DPH1, 2-(3-amino-3-carboxypropyl)histidine synthase subunit 1 in Homo sapiens

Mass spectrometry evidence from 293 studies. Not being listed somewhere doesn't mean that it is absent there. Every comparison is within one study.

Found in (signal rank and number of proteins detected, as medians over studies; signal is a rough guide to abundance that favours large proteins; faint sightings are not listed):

  vertebra | rank 1200 of 5700 (1 study)
  trophectoderm-like cells | rank 1800 of 8600 (1 study)
  placenta barrier model | rank 1700 of 7000 (1 study)
  PSN1 cells | rank 2000 of 8900 (1 study)
  Flp-In 293 cells | rank 1900 of 7700 (1 study)
  skull | rank 1600 of 5100 (1 study)
  HEK293 Flp-In cells | rank 2300 of 8400 (1 study)
  cancer cell lines | rank 2200 of 6600 (1 study)
  Flp-In T-REx 293 cells | rank 2600 of 8300 (1 study)
  H1299 cells | rank 2900 of 7500 (2 studies, 2600 to 3100)
  EGI-1 cells | rank 2700 of 5800 (1 study)
  vertebra bone marrow | rank 2600 of 5400 (1 study)
  NCI-H660 cells | rank 3500 of 9500 (1 study)
  HEK293T cells | rank 3100 of 7200 (18 studies, middle half 2800 to 3600)
  DAOY cells | rank 2900 of 5900 (2 studies, 2800 to 2900)
  HMy2.C1R cells | rank 3300 of 7700 (1 study)
  imBMEP-A cells | rank 2300 of 3500 (1 study)
  HT-29 cells | rank 3700 of 9100 (3 studies, 3500 to 4300)
  HEK293 cells | rank 3300 of 7200 (22 studies, middle half 2600 to 3700)
  T-REx-293 cells | rank 3300 of 7100 (2 studies, 3300 to 3400)
  SW1463 cells | rank 3700 of 8600 (1 study)
  HMC3 cells | rank 3600 of 8200 (1 study)
  SUM159PT cells | rank 3200 of 6400 (1 study)
  melanoma cells | rank 3200 of 6100 (2 studies, 2500 to 3800)
  LP-1 cells | rank 3600 of 8100 (1 study)
  BT-549 cells | rank 3400 of 7000 (3 studies, 3100 to 4200)
  BLM cells | rank 3600 of 7700 (1 study)
  cancer-associated fibroblasts | rank 3200 of 6400 (1 study)
  JJN-3 cells | rank 3700 of 8400 (1 study)
  A375 cells | rank 3200 of 6200 (9 studies, middle half 2500 to 3500)
  HL-60 cells | rank 3100 of 5600 (2 studies, 2500 to 3700)
  skull bone marrow | rank 2700 of 4300 (1 study)
  K562 cells | rank 3500 of 7000 (17 studies, middle half 3200 to 3900)
  pelvis bone marrow | rank 3100 of 5500 (1 study)
  UM-UC-3 cells | rank 3000 of 5200 (1 study)
  MM.1S cells | rank 3600 of 6900 (4 studies, 3100 to 4600)
  MIA PaCa-2 cells | rank 3600 of 6900 (4 studies, 3200 to 4100)
  giant cell tumor of bone cells | rank 3600 of 7000 (1 study)
  A549-ACE2 cells (Homo sapiens with Severe acute respiratory syndrome coronavirus 2) | rank 3100 of 5200 (1 study)
  RC-K8 cells | rank 3800 of 7800 (1 study)
  pelvis | rank 3200 of 5400 (1 study)
  HCT116 cells | rank 3700 of 7200 (11 studies, middle half 3300 to 4100)
  osteosarcoma cells | rank 3700 of 7100 (1 study)
  A549-ACE2 cells | rank 3100 of 5100 (1 study)
  22Rv1 cells | rank 3600 of 6700 (3 studies, 3200 to 4500)
  GSC456 glioblastoma stem cells | rank 3700 of 7000 (1 study)
  HT-1080 cells | rank 4000 of 8200 (3 studies, 2800 to 4700)
  NCI-H1568 cells | rank 3700 of 7200 (1 study)
  MCF10A cells | rank 3800 of 7300 (4 studies, 3500 to 4000)
  SK-MEL-147 cells | rank 4000 of 8000 (1 study)
  A549 cells | rank 3900 of 7500 (10 studies, middle half 3400 to 4300)
  cultured cancer cells | rank 4100 of 8300 (1 study)
  PANC-1 cells | rank 4000 of 7800 (3 studies, 3600 to 4400)
  NCI-H2030 cells | rank 3600 of 6500 (2 studies, 3100 to 4200)
  OCI-Ly1 cells | rank 4000 of 7900 (1 study)
  A375R cells | rank 3400 of 5600 (1 study)
  embryonic stem cells | rank 4300 of 9000 (3 studies, 4100 to 5800)
  THP-1 cells | rank 3500 of 6000 (2 studies, 3200 to 3800)
  MCF-7 cells | rank 4000 of 7800 (9 studies, middle half 3600 to 4500)
  induced pluripotent stem cells | rank 4000 of 7800 (9 studies, middle half 3500 to 4700)
  SH-SY5Y cells | rank 4300 of 8700 (7 studies, 3400 to 6000)
  Burkitt lymphoma tumor | rank 3200 of 4900 (1 study)
  LS180 cells | rank 4800 of 11000 (1 study)
  HUVEC-CS cells | rank 3600 of 5900 (1 study)
  MFM223 and MDA-MB-231 cells | rank 3900 of 6900 (1 study)
  NCI-H929 cells | rank 4300 of 8500 (1 study)
  H460 cells | rank 3800 of 6500 (1 study)
  LNCaP cells | rank 3800 of 6600 (3 studies, 3500 to 4100)
  organotypic epidermis | rank 3800 of 6700 (1 study)
  HFFF-TERT fibroblasts | rank 3600 of 5700 (1 study)
  SK-N-BE(2) cells | rank 4100 of 7600 (1 study)
  A549 cells (Homo sapiens with Simian adenovirus Y25 with Severe acute respiratory syndrome coronavirus 2) | rank 3800 of 6400 (1 study)
  293T cells | rank 4100 of 7600 (1 study)
  A673 cells | rank 3800 of 6300 (1 study)
  AMO-1 cells | rank 3500 of 5300 (1 study)
  A2780 cells | rank 4200 of 7600 (2 studies, 3900 to 4400)
  293T cells (Homo sapiens with Severe acute respiratory syndrome coronavirus 2) | rank 4200 of 7600 (1 study)
  NCI-H1975 cells | rank 4300 of 7900 (1 study)
  SW620 cells | rank 3900 of 6700 (2 studies, 3500 to 4300)
  HAP1 cells | rank 4100 of 7400 (6 studies, 3200 to 5800)
  hESC-derived organoids | rank 4100 of 7200 (1 study)
  U2OS cells | rank 4200 of 7600 (7 studies, 3300 to 5100)
  T47D cells | rank 3700 of 5900 (3 studies, 3300 to 4100)
  cholangiocytes | rank 4200 of 7500 (1 study)
  iPSC-derived cardiomyocytes | rank 5100 of 11000 (1 study)
  AML cells | rank 4000 of 6600 (1 study)
  MEG-01 cells | rank 4200 of 7300 (2 studies, 3600 to 4700)
  mobilized peripheral blood CD34+ cells | rank 4500 of 8300 (1 study)
  Jurkat cells | rank 4300 of 7500 (6 studies, 3800 to 5000)
  SW480 cells | rank 4300 of 7700 (4 studies, 2800 to 5000)
  Ramos cells | rank 4000 of 6600 (1 study)
  umbilical vein endothelial cells | rank 4000 of 6500 (1 study)
  lymphoma cell lines | rank 4700 of 9100 (1 study)
  SNU-C5 cells (Homo sapiens with Escherichia coli) | rank 4700 of 9100 (1 study)
  leukemic stem/progenitor cells | rank 4400 of 7800 (1 study)
  anterior lens capsule | rank 3700 of 5500 (1 study)
  MV4-11 cells | rank 4300 of 7400 (3 studies, 3200 to 4400)
  exocrine pancreas | rank 4100 of 6700 (1 study)
  MEL202 R625G-DEG cells | rank 4400 of 7900 (1 study)
  prostate cancer cells | rank 4900 of 9600 (1 study)
  OPM-2 cells | rank 4500 of 8100 (1 study)
  EA.hy926 cells | rank 4500 of 7900 (2 studies, 4400 to 4500)
  A-498 cells | rank 4300 of 7400 (1 study)
  bone marrow mesenchymal stem cells | rank 4200 of 7100 (1 study)
  KM12C cells | rank 4200 of 6800 (1 study)
  LPS141 cells | rank 4600 of 8200 (1 study)
  HepG2 cells | rank 4600 of 8200 (9 studies, middle half 4100 to 5300)
  HFFF-TERT fibroblasts (Homo sapiens with Vaccinia virus) | rank 3900 of 5800 (1 study)
  SNU-C5 cells | rank 4600 of 8000 (1 study)
  embryoid bodies | rank 5000 of 9500 (1 study)
  mesenchymal stem cells | rank 4100 of 6300 (1 study)
  Mast97 cells | rank 4800 of 8700 (1 study)
  Huh7 cells | rank 4600 of 7900 (6 studies, 1700 to 7200)
  MDA-MB-231 cells | rank 4400 of 7300 (6 studies, 3700 to 5500)
  KM12SM cells | rank 4300 of 6700 (1 study)
  colon cancer cells | rank 4100 of 6100 (1 study)
  RKO cells | rank 4300 of 6700 (2 studies, 3700 to 4800)
  HaCaT cells | rank 5000 of 9000 (2 studies, 4400 to 5500)
  K029A cells | rank 4100 of 6300 (1 study)
  osteoblasts | rank 4400 of 7100 (1 study)
  TEX cells | rank 4300 of 6800 (1 study)
  BE(2)-C cells | rank 4500 of 7400 (1 study)
  HUVEC | rank 5000 of 8900 (2 studies, 4300 to 5600)
  liver | rank 4400 of 6900 (2 studies, 3300 to 5500)
  GP2d cells | rank 4200 of 6200 (1 study)
  Caco-2 cells | rank 4500 of 7400 (1 study)
  Caco-2 cells (Homo sapiens with Severe acute respiratory syndrome coronavirus 2) | rank 4500 of 7400 (1 study)
  SK-MEL-2 cells | rank 4300 of 6600 (1 study)
  Calu-3 cells | rank 4600 of 7400 (2 studies, 4400 to 4800)
  U-87 MG cells | rank 4700 of 7900 (2 studies, 4600 to 4900)
  AC16 cells | rank 4300 of 6500 (2 studies)
  A549 cells (Homo sapiens with Influenza A virus) | rank 4600 of 7300 (2 studies, 3900 to 5200)
  colorectal cancer organoids | rank 4300 of 6400 (1 study)
  Calu-3 cells (Homo sapiens with Severe acute respiratory syndrome coronavirus 2) | rank 4700 of 7500 (2 studies, 4600 to 4800)
  U937 cells | rank 4300 of 6400 (3 studies, 1900 to 4600)
  esophagus | rank 4200 of 6000 (1 study)
  LNCaP AI cells | rank 4500 of 6700 (1 study)
  foreskin fibroblasts | rank 5200 of 9000 (1 study)
  MDA-MB-468 cells | rank 5700 of 11000 (1 study)
  colorectal tumor | rank 4900 of 8000 (2 studies, 3700 to 6200)
  NALM-6 cells | rank 5000 of 8100 (1 study)
  1321N1 cells | rank 5800 of 11000 (1 study)
  Ewing sarcoma cells | rank 4700 of 7300 (1 study)
  U1 cells (Homo sapiens with Human immunodeficiency virus 1) | rank 4500 of 6400 (1 study)
  KM12 cells | rank 4600 of 6700 (1 study)
  Huh7 cells (Homo sapiens with Severe acute respiratory syndrome coronavirus 2) | rank 4900 of 7600 (1 study)
  QBI-293 cells | rank 4700 of 7000 (1 study)
  1BR3-hTERT cells | rank 4900 of 7400 (1 study)
  PC-3 cells | rank 5000 of 7600 (3 studies, 4400 to 5700)
  OV81.2 cells | rank 4800 of 7200 (1 study)
  T-ALL cells | rank 5000 of 7500 (1 study)
  Merkel cell carcinoma xenograft tumor (Homo sapiens with Mus musculus) | rank 5900 of 11000 (1 study)
  lentoid bodies | rank 5400 of 8700 (1 study)
  hTERT RPE-1 cells | rank 5100 of 7800 (2 studies, 4600 to 5600)
  A431 cells | rank 5200 of 7900 (1 study)
  skin organoid epidermis | rank 4900 of 7100 (1 study)
  colon organoids | rank 5100 of 7500 (1 study)
  brain endothelial cells | rank 5400 of 8500 (1 study)
  GAMG cells | rank 5100 of 7400 (1 study)
  kidney tubular epithelial cells | rank 5700 of 9200 (1 study)
  SEM cells | rank 5400 of 8100 (1 study)
  HFFF-TERT fibroblasts (Homo sapiens with Human betaherpesvirus 5) | rank 5300 of 7800 (1 study)
  ovarian tumor | rank 5700 of 8900 (1 study)
  lung endothelial cells | rank 5600 of 8500 (1 study)
  medulloblastoma | rank 5500 of 8200 (1 study)
  endothelial colony forming cells | rank 5600 of 8300 (1 study)
  lung | rank 6100 of 9800 (2 studies, 4800 to 7300)
  medulloblastoma tumor | rank 5600 of 8300 (1 study)
  kidney endothelial cells | rank 5700 of 8500 (1 study)
  iPSC-derived macrophages | rank 6000 of 9100 (1 study)
  induced neurons | rank 5900 of 8700 (2 studies, 5100 to 6700)
  KCNR cells | rank 5900 of 8700 (1 study)
  aortic endothelial cells | rank 5900 of 8600 (1 study)
  D283 Med cells | rank 6500 of 9600 (1 study)
  SK-MEL-28 cells | rank 7000 of 11000 (1 study)

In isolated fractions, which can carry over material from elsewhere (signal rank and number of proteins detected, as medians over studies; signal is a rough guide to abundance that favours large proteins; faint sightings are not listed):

  Huh7 cells, cytoplasm | rank 1600 of 5700 (1 study)

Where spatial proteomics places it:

  cytosol | HEK293 cells, SGBS preadipocytes
  proteasome | U2OS cells

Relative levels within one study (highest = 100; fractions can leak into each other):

  HCC2157 cells 100, BT-549 cells 84, MDA-MB-468 cells 79, MDA-MB-231 cells 67, down to HCC1937 cells 41
  A3 cells 100, TANOUE cells 97, MN-60 cells 92, ALL-PO cells 91, down to COG-LL-355h cells 38
  HEK293T cells 100, CAL-33 cells 79, SK-N-AS cells 58, Jurkat cells 42
  vertebra 100, skull 79, pelvis 32
  HEK293T cells 100, HCT116 cells 85, U2OS cells 57, RPE1 cells 52
  HuH-1 cells 100, HuH-6 cells 59, HLE cells 42, HLF cells 35, down to SNU-182 cells 18
  BLM cells 100, SK-MEL-147 cells 81, K562 cells 79, SK-MEL-2 cells 74, down to A431 cells 42
  MIA PaCa-2 cells 100, PANC-1 cells 80, AsPC-1 cells 12, SW1990 cells 3, down to HPAC cells 2
  HuH-1 cells 100, PH5CH-LTm cells 70, Huh-6 cells 58, PH5CM-LTb1 cells 50, down to SNU-182 cells 18
  K562 cells 100, MOLM-16 cells 93, NOMO-1 cells 39

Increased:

  EBV infection (2 days) vs uninfected [primary B cells isolated from human peripheral blood and cultured]: 1.8-fold (n=3)
  EBV infection (4 days) vs uninfected [primary B cells isolated from human peripheral blood and cultured]: 1.9-fold (n=3)
  EBV infection (7 days) vs uninfected [primary B cells isolated from human peripheral blood and cultured]: 1.5-fold (n=3)
  triple-negative breast tumor vs matched adjacent non-tumor tissue [surgically resected breast tissue from patients with triple-negative breast cancer]: 2-fold (n=9)
  invasive carcinoma vs FOXJ1-negative epithelium [laser-microdissected epithelial cells from human fallopian tube lesions and high-grade serous carcinoma]: 1.8-fold (n=6)
  auxin-induced UPF1 depletion (24 h) vs DMSO [human HCT116 cells with auxin-inducible degron-tagged UPF1]: 1.6-fold (n=4)
  hypoxia (1% O2, 1 week) vs normoxia (21% O2) [human HEK293 wild-type cells]: 1.6-fold (n=3)
  MG132 vs DMSO in cysteine-free medium [human HEK293T cells]: 2-fold (n=4)
  MLN4924 vs DMSO in cysteine-free medium [human HEK293T cells]: 2-fold (n=4)
  MG132 (from 2 h after infection) vs no MG132, in vaccinia virus infection at 12 h [human HFFF-TERT fibroblasts]: 1.3-fold (n=3)
  iPSC 201B7 vs parental dermal fibroblasts [human induced pluripotent stem cells 201B7 vs human dermal fibroblasts HDF1388 in culture]: 3.2-fold (n=3)
  passage 0 vs day 17 of differentiation [human induced pluripotent stem cells differentiated into keratinocytes in culture]: 1.5-fold (n=5)
  chronic BRAF-inhibitor resistant vs parental, both DMSO-treated [human K029A melanoma cells]: 1.9-fold (n=3)
  imatinib-resistant ImR vs parental K562, both drug-free [human K562 chronic myeloid leukemia cells and their imatinib-resistant derivative ImR]: 1.4-fold (n=4)
  stimulation (anti-CD3/CD28, IL-12, IL-18, 18 h) vs IL-2 only [IL-2 expanded human MAIT cells isolated from blood and cultured]: 1.6-fold (n=4)
  ALKAL2 with lorlatinib vs ALKAL2 alone, 24 h [human NB1 neuroblastoma cells]: 1.6-fold (n=2)
  rosiglitazone vs DMSO (8 days) [in vitro differentiated human SGBS adipocytes]: 1.9-fold (n=3)
  10 µM TBBPS vs DMSO (8 days) [in vitro differentiated human SGBS adipocytes]: 1.6-fold (n=4)
  10 µM TCBPS vs DMSO (8 days) [in vitro differentiated human SGBS adipocytes]: 1.9-fold (n=4)

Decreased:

  riboflavin-deficient vs 1 µM riboflavin medium, 96 h [human A375 melanoma cells]: 2-fold (n=5)
  riboflavin-deficient vs 1 µM riboflavin medium, 144 h [human A375 melanoma cells]: 2.4-fold (n=5)
  gefitinib (48 h) vs untreated, both with control siRNA [human A431 epidermoid carcinoma cells]: 1.4-fold (n=3)
  covalent PIN1 inhibitor CL41 vs DMSO [cultured human cells]: 1.4-fold (n=2)
  covalent PIN1 inhibitor CL71 vs DMSO [cultured human cells]: 1.4-fold (n=2)
  embryoid bodies vs iPSCs [embryoid bodies differentiated from human hi12 iPSCs vs human hi12 induced pluripotent stem cells]: 2.2-fold (n=3)
  embryoid body differentiation vs undifferentiated stem cells [embryoid bodies differentiated from human H9 embryonic stem cells vs human H9 embryonic stem cells]: 1.3-fold (n=3)
  embryoid body differentiation vs undifferentiated stem cells [embryoid bodies differentiated from human HS980 embryonic stem cells vs human HS980 embryonic stem cells]: 1.4-fold (n=3)
  YRDC knockdown vs control knockdown, both in high threonine medium [human GSC456 glioblastoma stem cells]: 1.3-fold (n=4)
  chloroquine vs untreated, both DDI2 knockout [human Hap1 cells]: 1.7-fold (n=2)
  ATP5MG-tFT expression vs no fusion protein [human HEK293 Flp-In T-REx cells]: quantified only in no fusion (n=4)
  COX6B1 knockout vs wild type [human HEK293 cells]: 2.3-fold (n=3)
  ATP5F1B knockout vs wild type [human HEK293 cells]: 1.8-fold (n=3)
  chronic heat stress 39 °C for 4 days vs 37 °C, wild type [human HEK293T cells]: 3.7-fold (n=3)
  chronic heat stress 39 °C for 4 days vs 37 °C, Hsp90α knockout [human HEK293T cells]: 3.6-fold (n=3)
  chronic heat stress 39 °C for 4 days vs 37 °C, Hsp90β knockout [human HEK293T cells]: 3.5-fold (n=3)
  14 days on 3D PDMS scaffolds vs day 0 [CD34-positive hematopoietic stem cells from mobilized peripheral blood of healthy donors, expanded in vitro]: 1.5-fold (n=4)
  MVA infection with cytosine arabinoside (18 h) vs mock-infected [human HFFF-TERT telomerase-immortalised foreskin fibroblasts]: 1.4-fold (n=2)
  elesclomol with CuCl2 vs vehicle (DMSO) [human HT-1080 fibrosarcoma cells]: 1.3-fold (n=3)
  RSL3 vs vehicle (DMSO) [human HT-1080 fibrosarcoma cells]: 1.5-fold (n=3)
  PSTK knockout vs wild type, both treated with BSO [human HT-1080 cells]: 1.6-fold (n=5)
  DMAG-17 (3 days) vs untreated [proliferative early-passage human IMR90 lung fibroblasts]: 1.5-fold (n=3)
  induced hepatocytes vs iPSCs, both control [induced hepatocytes differentiated from human iPSCs in culture vs human induced pluripotent stem cells]: quantified only in iPSC control (n=5)
  day 2 vs day 0 of neuronal differentiation [H9 human embryonic stem cells differentiating into induced neurons by NGN2 induction]: 1.3-fold (n=2)
  day 6 vs day 0 of neuronal differentiation [H9 human embryonic stem cells differentiating into induced neurons by NGN2 induction]: 1.4-fold (n=2)
  day 8 vs day 0 of neuronal differentiation [H9 human embryonic stem cells differentiating into induced neurons by NGN2 induction]: 1.5-fold (n=2)
  day 10 vs day 0 of neuronal differentiation [H9 human embryonic stem cells differentiating into induced neurons by NGN2 induction]: 1.5-fold (n=2)
  day 12 vs day 0 of neuronal differentiation [H9 human embryonic stem cells differentiating into induced neurons by NGN2 induction]: 1.6-fold (n=2)
  day 7 of neuronal induction vs undifferentiated iPSCs [human iPSC-derived cells carrying doxycycline-inducible NGN2, cultured feeder-free]: 1.6-fold (n=3)
  day 14 of neuronal induction vs undifferentiated iPSCs [human iPSC-derived cells carrying doxycycline-inducible NGN2, cultured feeder-free]: 1.8-fold (n=3)
  day 17 of differentiation vs day 0 [human induced pluripotent stem cells differentiated into keratinocytes in culture]: 2.4-fold (n=5)
  day 7 of differentiation vs day 0 iPSCs [human Ff-I01 iPSCs differentiated into hepatocyte-like cells in 2D culture]: 2.5-fold (n=3)
  day 13 of differentiation vs day 0 iPSCs [human Ff-I01 iPSCs differentiated into hepatocyte-like cells in 2D culture]: 2.7-fold (n=3)
  PMA vs untreated, in SNORD91A-inactivated cells [human K562 cells with SNORD91A gene inactivated]: 1.6-fold (n=4)
  day 15 of differentiation vs day 0, wild type [human LUHMES cells differentiated towards neurons in culture]: 3.7-fold (n=3)
  long-term estrogen-deprived (LTED) cells in their own estrogen-free medium vs parental cells in normal medium [human MCF7 breast cancer cells]: 1.6-fold (n=3)
  TR-57 (150 nM, 48 h) vs DMSO vehicle [human MDA-MB-231 triple-negative breast cancer cells]: 1.6-fold (n=11)
  radioresistant vs parental (radiosensitive) [human MDA-MB-231 triple-negative breast cancer cells]: 1.6-fold (n=3)
  5 uM brequinar (24 h) vs DMSO [human PaTu-8988T pancreatic cancer cells]: 1.3-fold (n=3)
  compound T (48 h) vs DMSO [human PC3 cells]: 1.5-fold (n=3)
  day 3 vs day 0 of neuronal induction, 2D culture [human ReNcell neural stem cells differentiated into neurons]: 1.9-fold (n=2)
  day 8 vs day 0 of neuronal induction, 2D culture [human ReNcell neural stem cells differentiated into neurons]: 3-fold (n=2)
  day 18 vs day 0 of neuronal induction, 2D culture [human ReNcell neural stem cells differentiated into neurons]: 2.2-fold (n=2)
  day 3 vs day 0 of neuronal induction, 3D culture [human ReNcell neural stem cells differentiated into neurons]: 1.7-fold (n=2)
  day 8 vs day 0 of neuronal induction, 3D culture [human ReNcell neural stem cells differentiated into neurons]: 1.4-fold (n=2)
  FT671 vs DMSO, undifferentiated [human SH-SY5Y neuroblastoma cells]: 1.9-fold (n=3)
  10-fold excess cysteine vs complete medium (24 h) [human SKBR3 cells]: 1.7-fold (n=3)
  EZH2 inhibitor vs DMSO [human SU-DHL-6 diffuse large B cell lymphoma cells]: 1.8-fold (n=4)
  DOT1L inhibitor plus EZH2 inhibitor vs DMSO [human SU-DHL-6 diffuse large B cell lymphoma cells]: 1.7-fold (n=4)
  10 µM L41 (72 h) vs untreated [human U251 glioblastoma cells]: 1.8-fold (n=3)
  39 °C vs 37 °C in non-silencing control cells [human U-2 OS osteosarcoma cells]: quantified only in control 37 °C (n=4)
  reconditioning with whole blood vs decellularized [tissue-engineered human veins]: 1.4-fold (n=15)

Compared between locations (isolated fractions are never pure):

  nucleus vs cytosol, resting cells [Homo sapiens CD4+ T cells]: 4.8-fold lower (n=3)
  membrane/organelle fraction vs cytosol, resting cells [Homo sapiens CD4+ T cells]: 3.5-fold lower (n=3)
  foreskin fibroblasts vs H9 embryonic stem cells [Homo sapiens]: 1.4-fold lower (n=3)
  foreskin fibroblasts vs HS980 embryonic stem cells [Homo sapiens]: 1.4-fold lower (n=3)
  hiPS cells vs HEK293 cells, both carrying inducible KRAB-dCas9 [Homo sapiens]: 3.1-fold lower (n=3)
  skull vs pelvis [Homo sapiens]: 2.3-fold higher (n=15)

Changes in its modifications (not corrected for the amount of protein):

  S419 phosphorylation (Q9BZG8): copanlisib (24 h) vs vehicle control (24 h) [human pancreatic ductal adenocarcinoma cells]: 2-fold higher (n=3)
  S419 phosphorylation (Q9BZG8): copanlisib plus subasumstat (24 h) vs vehicle control (24 h) [human pancreatic ductal adenocarcinoma cells]: 1.9-fold higher (n=3)